**Drosophila melanogaster ATPsynCF6 (ATP synthase-coupling factor 6, mitochondrial)**

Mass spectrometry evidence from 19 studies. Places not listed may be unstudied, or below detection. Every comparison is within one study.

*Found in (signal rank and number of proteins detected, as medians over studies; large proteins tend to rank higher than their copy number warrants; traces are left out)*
• larva: #72 of 5100 (2 studies, 37 to 110)
• prepupa: #110 of 6900 (1 study)
• flight muscle: #75 of 2200 (1 study)
• whole body: #110 of 3100 (3 studies, 110 to 1900)
• embryo: #200 of 1600 (1 study)
• midgut: #410 of 2400 (1 study)
• testis: #770 of 5700 (1 study)
• head: #880 of 4600 (4 studies, 150 to 1700)

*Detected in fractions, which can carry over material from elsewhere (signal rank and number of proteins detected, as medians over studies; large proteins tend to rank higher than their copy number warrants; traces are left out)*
• Kc167 cells, nucleus: #140 of 3600 (1 study)
• brain, mitochondria: #110 of 2000 (1 study)
• L2-4 cells, membranes: #750 of 3900 (1 study)
• L2-4 cells, final pellet: #740 of 3300 (1 study)
• S2 cells, lipid droplets: #1100 of 4100 (1 study)

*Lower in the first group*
• P. entomophila infection (6 h) vs uninfected [dissected guts of adult male Drosophila melanogaster]: 1.8× (n=5)
• P. entomophila infection (16 h) vs uninfected [dissected guts of adult male Drosophila melanogaster]: 1.7× (n=5)
• P. entomophila infection (16 h) vs uninfected [dissected guts of adult female Drosophila melanogaster]: 3.5× (n=5)
• salm knockdown vs wild type [indirect flight muscles of adult Drosophila melanogaster]: 2.1× (n=2)
• 0 h RPF vs -4 h RPF [midguts of w1118 Drosophila melanogaster animals]: 1.8× (n=4)

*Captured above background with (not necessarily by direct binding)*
• 5' triphosphate dsRNA vs 5' hydroxyl dsRNA [nucleic acid affinity pull-downs from lysates of whole Drosophila melanogaster flies]: 53× (n=3)

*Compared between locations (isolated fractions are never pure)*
• jump muscle vs flight muscle [Drosophila melanogaster]: 1.7× lower (n=2)